Nitrososphaera viennensis NVIE_011900 (Putative pantothenate synthetase)

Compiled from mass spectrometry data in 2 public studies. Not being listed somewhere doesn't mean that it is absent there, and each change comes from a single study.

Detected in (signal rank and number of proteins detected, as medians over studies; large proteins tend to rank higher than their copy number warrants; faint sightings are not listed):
  cultured cells [no. 760 of 1200 (1 study)]

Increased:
  Nitrososphaera viennensis strain EN76 cultures; 0.1 mM vs 2 mM inorganic carbon, with catalase: 4.6-fold (n=9)
  Nitrososphaera viennensis strain EN76 cultures; 0 mM vs 0.25 mM inorganic carbon, with pyruvate: 4-fold (n=5)
  Nitrososphaera viennensis strain EN76 cultures; 0.1 mM vs 0.25 mM inorganic carbon, with pyruvate: 3.7-fold (n=5)